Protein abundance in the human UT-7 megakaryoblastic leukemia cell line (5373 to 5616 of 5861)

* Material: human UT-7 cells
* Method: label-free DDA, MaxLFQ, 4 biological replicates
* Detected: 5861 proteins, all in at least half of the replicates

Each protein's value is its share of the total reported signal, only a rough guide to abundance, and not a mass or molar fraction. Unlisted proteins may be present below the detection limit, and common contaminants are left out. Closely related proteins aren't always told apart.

Rank,Gene,Accession,Protein,Amount (ppm),Found in
5373,CHPF2,Q9P2E5,Chondroitin sulfate glucuronyltransferase,4.6,3/4
5374,CBR4,Q8N4T8,3-oxoacyl-[acyl-carrier-protein] reductase,4.6,3/4
5375,GTPBP6,O43824,Putative GTP-binding protein 6,4.6,4/4
5376,RRAS2,P62070,Ras-related protein R-Ras2,4.6,3/4
5377,BAD,Q92934,Bcl2-associated agonist of cell death,4.6,4/4
5378,DHRS3,O75911,Short-chain dehydrogenase/reductase 3,4.6,4/4
5379,MRPL33,O75394,Large ribosomal subunit protein bL33m,4.6,3/4
5380,CHML,P26374,Rab proteins geranylgeranyltransferase component A 2,4.5,4/4
5381,LIX1L,Q8IVB5,LIX1-like protein,4.5,2/4
5382,MTMR9,Q96QG7,Myotubularin-related protein 9,4.5,4/4
5383,HMGN2,P05204,Non-histone chromosomal protein HMG-17,4.5,2/4
5384,PIP4P1,Q86T03,"Type 1 phosphatidylinositol 4,5-bisphosphate 4-phosphatase",4.5,3/4
5385,ZNF124,Q15973,Zinc finger protein 124,4.5,4/4
5386,PDP1,Q9P0J1,"[Pyruvate dehydrogenase [acetyl-transferring]]-phosphatase 1, mitochondrial",4.5,4/4
5387,DAG1,Q14118,Dystroglycan 1,4.5,4/4
5388,LAMTOR4,Q0VGL1,Ragulator complex protein LAMTOR4,4.5,4/4
5389,LRRC8A,Q8IWT6,Volume-regulated anion channel subunit LRRC8A,4.5,4/4
5390,SWSAP1,Q6NVH7,ATPase SWSAP1,4.5,4/4
5391,MTERF3,Q96E29,"Transcription termination factor 3, mitochondrial",4.5,4/4
5392,ATG101,Q9BSB4,Autophagy-related protein 101,4.5,4/4
5393,AGAP3,Q96P47,"Arf-GAP with GTPase, ANK repeat and PH domain-containing protein 3",4.5,3/4
5394,CARD19,Q96LW7,Caspase recruitment domain-containing protein 19,4.4,4/4
5395,MPIG6B,O95866,Megakaryocyte and platelet inhibitory receptor G6b,4.4,3/4
5396,LYSMD2,Q8IV50,LysM and putative peptidoglycan-binding domain-containing protein 2,4.4,4/4
5397,IFI30,P13284,Gamma-interferon-inducible lysosomal thiol reductase,4.4,4/4
5398,HMGXB4,Q9UGU5,HMG domain-containing protein 4,4.4,3/4
5399,ZYG11B,Q9C0D3,Protein zyg-11 homolog B,4.4,4/4
5400,MLXIP,Q9HAP2,MLX-interacting protein,4.4,3/4
5401,NKIRAS2,Q9NYR9,NF-kappa-B inhibitor-interacting Ras-like protein 2,4.4,3/4
5402,DTWD1,Q8N5C7,tRNA-uridine aminocarboxypropyltransferase 1,4.4,4/4
5403,MEIS2,O14770,Homeobox protein Meis2,4.4,4/4
5404,R3HCC1,Q9Y3T6,R3H and coiled-coil domain-containing protein 1,4.4,4/4
5405,HUS1,O60921,Checkpoint protein HUS1,4.4,4/4
5406,CNOT8,Q9UFF9,CCR4-NOT transcription complex subunit 8,4.4,3/4
5407,PRL,P01236,Prolactin,4.4,4/4
5408,AGTPBP1,Q9UPW5,Cytosolic carboxypeptidase 1,4.4,4/4
5409,MTMR14,Q8NCE2,"Phosphatidylinositol-3,5-bisphosphate 3-phosphatase MTMR14",4.4,3/4
5410,MON1B,Q7L1V2,Vacuolar fusion protein MON1 homolog B,4.4,3/4
5411,APBA2,Q99767,Amyloid-beta A4 precursor protein-binding family A member 2,4.4,4/4
5412,C2orf76,Q3KRA6,UPF0538 protein C2orf76,4.3,4/4
5413,ESPL1,Q14674,Separin,4.3,3/4
5414,NEU3,Q9UQ49,Sialidase-3,4.3,4/4
5415,TAMM41,Q96BW9,"Phosphatidate cytidylyltransferase, mitochondrial",4.3,3/4
5416,POP7,O75817,Ribonuclease P protein subunit p20,4.3,3/4
5417,IFRD2,Q12894,Interferon-related developmental regulator 2,4.3,3/4
5418,AGPAT4,Q9NRZ5,1-acyl-sn-glycerol-3-phosphate acyltransferase delta,4.3,4/4
5419,FIZ1,Q96SL8,Flt3-interacting zinc finger protein 1,4.3,4/4
5420,HAUS2,Q9NVX0,HAUS augmin-like complex subunit 2,4.3,4/4
5421,MEAK7,Q6P9B6,MTOR-associated protein MEAK7,4.3,3/4
5422,MRPL32,Q9BYC8,Large ribosomal subunit protein bL32m,4.3,3/4
5423,SNRK,Q9NRH2,SNF-related serine/threonine-protein kinase,4.3,2/4
5424,CASP9,P55211,Caspase-9,4.3,4/4
5425,YY1AP1,Q9H869,YY1-associated protein 1,4.3,3/4
5426,GTF3C6,Q969F1,General transcription factor 3C polypeptide 6,4.3,2/4
5427,PLXNC1,O60486,Plexin-C1,4.2,3/4
5428,SLA2,Q9H6Q3,Src-like-adapter 2,4.2,4/4
5429,ZBTB21,Q9ULJ3,Zinc finger and BTB domain-containing protein 21,4.2,4/4
5430,SLC5A3,P53794,Sodium/myo-inositol cotransporter,4.2,3/4
5431,C2orf49,Q9BVC5,Ashwin,4.2,2/4
5432,FIGNL1,Q6PIW4,Fidgetin-like protein 1,4.2,4/4
5433,TCEAL1,Q15170,Transcription elongation factor A protein-like 1,4.2,3/4
5434,ADO,Q96SZ5,2-aminoethanethiol dioxygenase,4.2,4/4
5435,GTSF1,Q8WW33,Gametocyte-specific factor 1,4.2,3/4
5436,EAF1,Q96JC9,ELL-associated factor 1,4.2,3/4
5437,MTMR1,Q13613,Phosphatidylinositol-3-phosphate phosphatase MTMR1,4.2,3/4
5438,STK39,Q9UEW8,STE20/SPS1-related proline-alanine-rich protein kinase,4.2,4/4
5439,FNDC3B,Q53EP0,Fibronectin type III domain-containing protein 3B,4.2,3/4
5440,KDM1B,Q8NB78,Lysine-specific histone demethylase 2,4.1,3/4
5441,ZNF668,Q96K58,Zinc finger protein 668,4.1,4/4
5442,CHST14,Q8NCH0,Carbohydrate sulfotransferase 14,4.1,4/4
5443,ARHGEF11,O15085,Rho guanine nucleotide exchange factor 11,4.1,3/4
5444,MAD2L1BP,Q15013,MAD2L1-binding protein,4.1,4/4
5445,PPP3CC,P48454,Serine/threonine-protein phosphatase 2B catalytic subunit gamma isoform,4.1,4/4
5446,SINHCAF,Q9NP50,SIN3-HDAC complex-associated factor,4.1,4/4
5447,PTDSS2,Q9BVG9,Phosphatidylserine synthase 2,4.1,3/4
5448,NLRC4,Q9NPP4,NLR family CARD domain-containing protein 4,4,2/4
5449,RAB33B,Q9H082,Ras-related protein Rab-33B,4,4/4
5450,NPEPL1,Q8NDH3,Probable aminopeptidase NPEPL1,4,3/4
5451,MT-CYB,P00156,Cytochrome b,4,4/4
5452,UBE2J2,Q8N2K1,Ubiquitin-conjugating enzyme E2 J2,4,4/4
5453,FBXO4,Q9UKT5,F-box only protein 4,4,4/4
5454,RAD54L2,Q9Y4B4,Helicase ARIP4,4,3/4
5455,TPRG1L,Q5T0D9,Tumor protein p63-regulated gene 1-like protein,4,3/4
5456,FARP1,Q9Y4F1,"FERM, ARHGEF and pleckstrin domain-containing protein 1",4,3/4
5457,RNPC3,Q96LT9,RNA-binding region-containing protein 3,4,4/4
5458,OCRL,Q01968,Inositol polyphosphate 5-phosphatase OCRL,4,4/4
5459,TMCC2,O75069,Transmembrane and coiled-coil domains protein 2,4,4/4
5460,FKBP11,Q9NYL4,Peptidyl-prolyl cis-trans isomerase FKBP11,4,2/4
5461,SELENON,Q9NZV5,Selenoprotein N,3.9,4/4
5462,RBM4B,Q9BQ04,RNA-binding protein 4B,3.9,3/4
5463,MAGED1,Q9Y5V3,Melanoma-associated antigen D1,3.9,3/4
5464,MED13L,Q71F56,Mediator of RNA polymerase II transcription subunit 13-like,3.9,3/4
5465,RAD51C,O43502,DNA repair protein RAD51 homolog 3,3.9,4/4
5466,DUS2,Q9NX74,tRNA-dihydrouridine(20) synthase [NAD(P)+]-like,3.9,2/4
5467,RAB3A,P20336,Ras-related protein Rab-3A,3.9,2/4
5468,HMG20B,Q9P0W2,SWI/SNF-related matrix-associated actin-dependent regulator of chromatin subfamily E member 1-related,3.9,2/4
5469,LMO7,Q8WWI1,LIM domain only protein 7,3.9,4/4
5470,SSBP4,Q9BWG4,Single-stranded DNA-binding protein 4,3.9,4/4
5471,METTL14,Q9HCE5,N(6)-adenosine-methyltransferase non-catalytic subunit METTL14,3.9,2/4
5472,CENPM,Q9NSP4,Centromere protein M,3.8,3/4
5473,TBC1D17,Q9HA65,TBC1 domain family member 17,3.8,4/4
5474,NDUFC1,O43677,"NADH dehydrogenase [ubiquinone] 1 subunit C1, mitochondrial",3.8,3/4
5475,INPP1,P49441,Inositol polyphosphate 1-phosphatase,3.8,2/4
5476,NAA38,Q9BRA0,"N-alpha-acetyltransferase 38, NatC auxiliary subunit",3.8,4/4
5477,MRC2,Q9UBG0,C-type mannose receptor 2,3.8,3/4
5478,GALNS,P34059,N-acetylgalactosamine-6-sulfatase,3.8,3/4
5479,TMEM161B,Q8NDZ6,Transmembrane protein 161B,3.8,3/4
5480,TNS3,Q68CZ2,Tensin-3,3.8,4/4
5481,MIOS,Q9NXC5,GATOR2 complex protein MIOS,3.8,3/4
5482,DMAC2,Q9NW81,Distal membrane-arm assembly complex protein 2,3.8,2/4
5483,TRIM34/TRIM6,Q9BYJ4,E3 ubiquitin-protein ligase TRIM34,3.8,4/4
5484,SH2D2A,Q9NP31,SH2 domain-containing protein 2A,3.8,4/4
5485,SNTB2,Q13425,Beta-2-syntrophin,3.8,3/4
5486,B3GAT3,O94766,Galactosylgalactosylxylosylprotein 3-beta-glucuronosyltransferase 3,3.7,4/4
5487,CFAP36,Q96G28,Cilia- and flagella-associated protein 36,3.7,4/4
5488,TNRC6A,Q8NDV7,Trinucleotide repeat-containing gene 6A protein,3.7,4/4
5489,VHL,P40337,von Hippel-Lindau disease tumor suppressor,3.7,3/4
5490,CAMK2D,Q13557,Calcium/calmodulin-dependent protein kinase type II subunit delta,3.7,3/4
5491,COA1,Q9GZY4,Cytochrome c oxidase assembly factor 1 homolog,3.7,3/4
5492,PHF20,Q9BVI0,PHD finger protein 20,3.7,4/4
5493,MAP4K2,Q12851,Mitogen-activated protein kinase kinase kinase kinase 2,3.7,4/4
5494,LDLRAP1,Q5SW96,Low density lipoprotein receptor adapter protein 1,3.7,3/4
5495,MARVELD1,Q9BSK0,MARVEL domain-containing protein 1,3.7,2/4
5496,MYSM1,Q5VVJ2,Deubiquitinase MYSM1,3.7,3/4
5497,GXYLT1,Q4G148,Glucoside xylosyltransferase 1,3.6,2/4
5498,BRIP1,Q9BX63,Fanconi anemia group J protein,3.6,3/4
5499,IGF1R,P08069,Insulin-like growth factor 1 receptor,3.6,2/4
5500,PLA2G15,Q8NCC3,Lysosomal phospholipase A and acyltransferase,3.6,3/4
5501,SMG5,Q9UPR3,Nonsense-mediated mRNA decay factor SMG5,3.6,4/4
5502,ADAM15,Q13444,Disintegrin and metalloproteinase domain-containing protein 15,3.6,3/4
5503,SIPA1L1,O43166,Signal-induced proliferation-associated 1-like protein 1,3.6,2/4
5504,KANSL2,Q9H9L4,KAT8 regulatory NSL complex subunit 2,3.6,4/4
5505,DOCK6,Q96HP0,Dedicator of cytokinesis protein 6,3.6,4/4
5506,MGRN1,O60291,E3 ubiquitin-protein ligase MGRN1,3.6,2/4
5507,CASP1,P29466,Caspase-1,3.6,2/4
5508,SNAPC3,Q92966,snRNA-activating protein complex subunit 3,3.6,3/4
5509,BMP8B/BMP8A,P34820,Bone morphogenetic protein 8B,3.6,3/4
5510,SHARPIN,Q9H0F6,Sharpin,3.5,3/4
5511,PTPRCAP,Q14761,Protein tyrosine phosphatase receptor type C-associated protein,3.5,4/4
5512,ITPRIP,Q8IWB1,"Inositol 1,4,5-trisphosphate receptor-interacting protein",3.5,2/4
5513,TMPPE,Q6ZT21,Transmembrane protein with metallophosphoesterase domain,3.5,4/4
5514,NFYA,P23511,Nuclear transcription factor Y subunit alpha,3.5,4/4
5515,TLR2,O60603,Toll-like receptor 2,3.5,4/4
5516,HSDL1,Q3SXM5,Inactive hydroxysteroid dehydrogenase-like protein 1,3.5,3/4
5517,DNA2,P51530,DNA replication ATP-dependent helicase/nuclease DNA2,3.5,3/4
5518,FRA10AC1,Q70Z53,Protein FRA10AC1,3.5,3/4
5519,CEP76,Q8TAP6,Centrosomal protein of 76 kDa,3.5,3/4
5520,SPARC,P09486,SPARC,3.5,4/4
5521,TASOR,Q9UK61,Protein TASOR,3.5,4/4
5522,NAT14,Q8WUY8,Probable N-acetyltransferase 14,3.5,3/4
5523,SECISBP2,Q96T21,Selenocysteine insertion sequence-binding protein 2,3.5,3/4
5524,TDRD7,Q8NHU6,Tudor domain-containing protein 7,3.5,3/4
5525,QNG1,Q5T6V5,Queuosine 5'-phosphate N-glycosylase/hydrolase,3.4,2/4
5526,KIAA0319L,Q8IZA0,Dyslexia-associated protein KIAA0319-like protein,3.4,3/4
5527,WDFY1,Q8IWB7,WD repeat and FYVE domain-containing protein 1,3.4,4/4
5528,KLF13,Q9Y2Y9,Krueppel-like factor 13,3.4,3/4
5529,UBR3,Q6ZT12,E3 ubiquitin-protein ligase UBR3,3.4,2/4
5530,PAGR1,Q9BTK6,PAXIP1-associated glutamate-rich protein 1,3.4,3/4
5531,C6orf120,Q7Z4R8,UPF0669 protein C6orf120,3.4,2/4
5532,PTPN9,P43378,Tyrosine-protein phosphatase non-receptor type 9,3.4,3/4
5533,ABL2,P42684,Tyrosine-protein kinase ABL2,3.4,4/4
5534,UBN1,Q9NPG3,Ubinuclein-1,3.4,2/4
5535,SDR39U1,Q9NRG7,Epimerase family protein SDR39U1,3.3,4/4
5536,DMAC2L,Q99766,"ATP synthase subunit s, mitochondrial",3.3,4/4
5537,EMC10,Q5UCC4,ER membrane protein complex subunit 10,3.3,2/4
5538,RPP25L,Q8N5L8,Ribonuclease P protein subunit p25-like protein,3.3,4/4
5539,C15orf39,Q6ZRI6,Uncharacterized protein C15orf39,3.3,3/4
5540,CA13,Q8N1Q1,Carbonic anhydrase 13,3.3,2/4
5541,PSMG4,Q5JS54,Proteasome assembly chaperone 4,3.3,2/4
5542,ACAD8,Q9UKU7,"Isobutyryl-CoA dehydrogenase, mitochondrial",3.3,4/4
5543,ORMDL3,Q8N138,ORM1-like protein 3,3.3,4/4
5544,DOT1L,Q8TEK3,"Histone-lysine N-methyltransferase, H3 lysine-79 specific",3.3,2/4
5545,ADAT2,Q7Z6V5,tRNA-specific adenosine deaminase 2,3.3,4/4
5546,MANEA,Q5SRI9,"Glycoprotein endo-alpha-1,2-mannosidase",3.3,3/4
5547,ZDHHC13,Q8IUH4,Palmitoyltransferase ZDHHC13,3.3,4/4
5548,SEPSECS,Q9HD40,O-phosphoseryl-tRNA(Sec) selenium transferase,3.3,3/4
5549,SMDT1,Q9H4I9,"Essential MCU regulator, mitochondrial",3.3,4/4
5550,TLR9,Q9NR96,Toll-like receptor 9,3.2,2/4
5551,CYTH1,Q15438,Cytohesin-1,3.2,3/4
5552,SYNJ1,O43426,Synaptojanin-1,3.2,4/4
5553,SLC11A2,P49281,Natural resistance-associated macrophage protein 2,3.2,4/4
5554,ME3,Q16798,"NADP-dependent malic enzyme, mitochondrial",3.2,2/4
5555,GPBP1L1,Q9HC44,Vasculin-like protein 1,3.2,4/4
5556,KANSL1,Q7Z3B3,KAT8 regulatory NSL complex subunit 1,3.2,2/4
5557,ERN1,O75460,Serine/threonine-protein kinase/endoribonuclease IRE1,3.2,3/4
5558,TGFBRAP1,Q8WUH2,Transforming growth factor-beta receptor-associated protein 1,3.2,3/4
5559,JADE3,Q92613,Protein Jade-3,3.2,3/4
5560,CRTC1,Q6UUV9,CREB-regulated transcription coactivator 1,3.2,4/4
5561,PKNOX1,P55347,Homeobox protein PKNOX1,3.2,3/4
5562,MTG2,Q9H4K7,Mitochondrial ribosome-associated GTPase 2,3.2,4/4
5563,FAM117B,Q6P1L5,Protein FAM117B,3.2,4/4
5564,MRS2,Q9HD23,"Magnesium transporter MRS2 homolog, mitochondrial",3.1,4/4
5565,DOCK5,Q9H7D0,Dedicator of cytokinesis protein 5,3.1,3/4
5566,CBS,P35520,Cystathionine beta-synthase,3.1,3/4
5567,RASSF5,Q8WWW0,Ras association domain-containing protein 5,3.1,2/4
5568,HDAC8,Q9BY41,Histone deacetylase 8,3.1,3/4
5569,ITM2B,Q9Y287,Integral membrane protein 2B,3.1,3/4
5570,INO80E,Q8NBZ0,INO80 complex subunit E,3.1,3/4
5571,ERG28,Q9UKR5,Ergosterol biosynthetic protein 28 homolog,3.1,3/4
5572,NLRP2,Q9NX02,"NACHT, LRR and PYD domains-containing protein 2",3.1,2/4
5573,ILRUN,Q9H6K1,Protein ILRUN,3.1,3/4
5574,CPNE8,Q86YQ8,Copine-8,3.1,3/4
5575,MTRES1,Q9P0P8,Mitochondrial transcription rescue factor 1,3.1,3/4
5576,ANKLE1,Q8NAG6,Ankyrin repeat and LEM domain-containing protein 1,3.1,4/4
5577,FBXO5,Q9UKT4,F-box only protein 5,3.1,4/4
5578,ARL6IP6,Q8N6S5,ADP-ribosylation factor-like protein 6-interacting protein 6,3.1,2/4
5579,DNAAF2,Q9NVR5,Protein kintoun,3.1,3/4
5580,ABCB1,P08183,ATP-dependent translocase ABCB1,3.1,4/4
5581,GSTM1,P09488,Glutathione S-transferase Mu 1,3.1,2/4
5582,NDUFAF5,Q5TEU4,"Arginine-hydroxylase NDUFAF5, mitochondrial",3,4/4
5583,RXRA,P19793,Retinoic acid receptor RXR-alpha,3,3/4
5584,STAT4,Q14765,Signal transducer and activator of transcription 4,3,2/4
5585,CYRIA,Q9H0Q0,CYFIP-related Rac1 interactor A,3,2/4
5586,PPT2,Q9UMR5,Lysosomal thioesterase PPT2,3,2/4
5587,CR1,P17927,Complement receptor type 1,3,4/4
5588,TMEM65,Q6PI78,Transmembrane protein 65,3,4/4
5589,SLC30A6,Q6NXT4,Zinc transporter 6,3,3/4
5590,TMEM68,Q96MH6,DGAT1/2-independent enzyme synthesizing storage lipids,3,3/4
5591,B4GALT3,O60512,"Beta-1,4-galactosyltransferase 3",3,3/4
5592,GID4,Q8IVV7,Glucose-induced degradation protein 4 homolog,3,3/4
5593,LRIG2,O94898,Leucine-rich repeats and immunoglobulin-like domains protein 2,2.9,3/4
5594,CENPQ,Q7L2Z9,Centromere protein Q,2.9,4/4
5595,MCUB,Q9NWR8,"Calcium uniporter regulatory subunit MCUb, mitochondrial",2.9,4/4
5596,GAN,Q9H2C0,Gigaxonin,2.9,4/4
5597,APC,P25054,Adenomatous polyposis coli protein,2.9,2/4
5598,PTPRJ,Q12913,Receptor-type tyrosine-protein phosphatase eta,2.9,2/4
5599,MCEE,Q96PE7,"Methylmalonyl-CoA epimerase, mitochondrial",2.9,3/4
5600,CRAT,P43155,Carnitine O-acetyltransferase,2.9,2/4
5601,PUSL1,Q8N0Z8,tRNA pseudouridine synthase-like 1,2.9,4/4
5602,RBM18,Q96H35,Probable RNA-binding protein 18,2.8,2/4
5603,DPH6,Q7L8W6,Diphthine--ammonia ligase,2.8,4/4
5604,TANGO6,Q9C0B7,Transport and Golgi organization protein 6 homolog,2.8,2/4
5605,C1orf198,Q9H425,Uncharacterized protein C1orf198,2.8,2/4
5606,CPD,O75976,Carboxypeptidase D,2.8,4/4
5607,METAP1D,Q6UB28,"Methionine aminopeptidase 1D, mitochondrial",2.8,4/4
5608,AACS,Q86V21,Acetoacetyl-CoA synthetase,2.8,4/4
5609,KLHL11,Q9NVR0,Kelch-like protein 11,2.8,2/4
5610,DESI2,Q9BSY9,Deubiquitinase DESI2,2.8,4/4
5611,KDM8,Q8N371,Bifunctional peptidase and arginyl-hydroxylase JMJD5,2.8,4/4
5612,RFXANK,O14593,DNA-binding protein RFXANK,2.8,4/4
5613,FRMD8,Q9BZ67,FERM domain-containing protein 8,2.8,3/4
5614,MEX3B,Q6ZN04,RNA-binding protein MEX3B,2.8,2/4
5615,ABL1,P00519,Tyrosine-protein kinase ABL1,2.8,2/4
5616,ZNF579,Q8NAF0,Zinc finger protein 579,2.8,3/4